# PA0236 (Probable transcriptional regulator), Pseudomonas aeruginosa

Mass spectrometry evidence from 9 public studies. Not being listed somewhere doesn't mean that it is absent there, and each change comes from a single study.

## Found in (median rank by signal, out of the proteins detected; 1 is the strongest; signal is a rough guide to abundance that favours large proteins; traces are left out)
• cultured cells (Pseudomonas aeruginosa with Pseudomonas phage WCHPA-P1)  rank 960 of 3400 (1 study)
• cultured cells  rank 1200 of 3300 (7 studies, 680 to 1700)
• cultured cells (Pseudomonas aeruginosa with Pseudomonas phage phiKZ)  rank 1500 of 3000 (2 studies)

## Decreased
• oxaborole-resistant mutant 5 vs wild type — Pseudomonas aeruginosa cultured in LB medium to early stationary phase — 1.9× (n=4)
• oxaborole-resistant mutant 7 vs wild type — Pseudomonas aeruginosa cultured in LB medium to early stationary phase — 1.9× (n=4)
• oxaborole-resistant mutant 10 vs wild type — Pseudomonas aeruginosa cultured in LB medium to early stationary phase — 2× (n=4)
• oxaborole-resistant mutant 11 vs wild type — Pseudomonas aeruginosa cultured in LB medium to early stationary phase — 2.1× (n=4)